CRC1 (Mitochondrial carnitine carrier), Saccharomyces cerevisiae

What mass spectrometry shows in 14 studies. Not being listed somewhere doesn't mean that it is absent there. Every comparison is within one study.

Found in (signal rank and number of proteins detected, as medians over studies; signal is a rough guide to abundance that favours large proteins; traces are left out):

- meiotic cells: rank 210 of 2600 (1 study)

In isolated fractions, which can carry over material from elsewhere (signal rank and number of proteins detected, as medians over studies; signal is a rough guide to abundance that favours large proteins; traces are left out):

- cultured cells, mitochondria: rank 180 of 3300 (2 studies, 79 to 280)

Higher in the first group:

- Zeocin vs untreated, in wild-type cells [whole-cell extract of alpha-factor G1-arrested Saccharomyces cerevisiae cells]: 1.3x (n=3)
- Zeocin vs untreated, in arp8 deletion cells [whole-cell extract of alpha-factor G1-arrested Saccharomyces cerevisiae cells]: 1.4x (n=3)
- Hsf1 depletion with Msn2/Msn4 deletion vs control strain, at 42 °C for 30 min [Saccharomyces cerevisiae anchor-away strain cells]: 1.8x (n=3)
- 5 h vs 0 h in sporulation medium [diploid SK1 budding yeast cells]: 1.9x (n=3)
- 10 h vs 0 h in sporulation medium [diploid SK1 budding yeast cells]: 1.7x (n=3)
- desiccated and rehydrated soluble fraction vs total lysate [clarified lysate of Saccharomyces cerevisiae BY4742 cells from log-phase culture]: 2.1x (n=3)
- ethanol vs glucose as carbon source, wild type [Saccharomyces cerevisiae cells]: quantified only in WT ethanol (n=4)
- oleate vs glucose as carbon source [whole cells of Saccharomyces cerevisiae strain BY4741]: 270x (n=4)
- glucose starvation in SC medium for 20 h vs exponential growth in glucose medium [haploid Saccharomyces cerevisiae cells grown in SCD medium]: 5.3x (n=4)

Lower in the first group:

- nitrogen limitation (C/N 30) vs carbon limitation [Saccharomyces cerevisiae chemostat cultures at dilution rate 0.2 per hour]: 2x (n=2)
- nitrogen limitation (C/N 50) vs carbon limitation [Saccharomyces cerevisiae chemostat cultures at dilution rate 0.2 per hour]: 2.3x (n=2)
- nitrogen limitation (C/N 115) vs carbon limitation [Saccharomyces cerevisiae chemostat cultures at dilution rate 0.2 per hour]: 2.2x (n=2)
- PMR1 deletion vs wild type [Saccharomyces cerevisiae cells grown on synthetic minimal glucose medium for 24 h]: 1.6x (n=3)
- antimycin A vs no antimycin A, 20 h glucose starvation [haploid Saccharomyces cerevisiae cells grown in SCD medium]: 6.5x (n=4)
- 37 °C vs 23 °C in wild type [mitochondria isolated from Saccharomyces cerevisiae YPH499 cells]: 2x (n=4)

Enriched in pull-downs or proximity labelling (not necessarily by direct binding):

- HA-PUB1 WT pull-down vs background control pull-down [anti-HA pull-downs from Saccharomyces cerevisiae cell lysates]: 20x (n=5)
- HA-PUB1 mutant N pull-down vs background control pull-down [anti-HA pull-downs from Saccharomyces cerevisiae cell lysates]: 6.8x (n=5)
- intermembrane space APEX vs no APEX, wild type [streptavidin pull-downs of biotinylated proteins from isolated mitochondria of Saccharomyces cerevisiae]: 3.4x (n=4)